# Uncharacterized protein (NVIE_016590) in Nitrososphaera viennensis

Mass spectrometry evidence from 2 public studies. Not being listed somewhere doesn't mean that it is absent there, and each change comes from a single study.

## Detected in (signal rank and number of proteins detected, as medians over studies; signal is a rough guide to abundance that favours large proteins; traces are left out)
cultured cells	#530 of 1200 (1 study)

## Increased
Nitrososphaera viennensis strain EN76 cultures; 0.1 mM vs 2 mM inorganic carbon, with catalase: 2x (n=9)
Nitrososphaera viennensis strain EN76 cultures; 0 mM vs 0.25 mM inorganic carbon, with pyruvate: 3.7x (n=5)